pabC, Aminodeoxychorismate lyase in Escherichia coli [P28305]

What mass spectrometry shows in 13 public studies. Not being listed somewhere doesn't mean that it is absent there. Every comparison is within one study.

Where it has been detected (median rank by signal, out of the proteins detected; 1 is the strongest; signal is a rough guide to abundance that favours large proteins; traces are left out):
  biofilm	#1300 of 2400 (1 study)
  cultured cells	#1200 of 2200 (10 studies, middle half 1000 to 1400)
  cultured cells (Escherichia coli with Escherichia virus T7)	#1800 of 2700 (1 study)

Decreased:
  aerobic vs anaerobic growth, wild type, in Escherichia coli K-12 MG1655 cells grown in MOPS glucose minimal medium: 1.6x (n=3)
  5x rnpA49 amplification vs rnpA49 parent, both at 30 C, in Escherichia coli K-12 MG1655 cultures: 1.3x (n=2)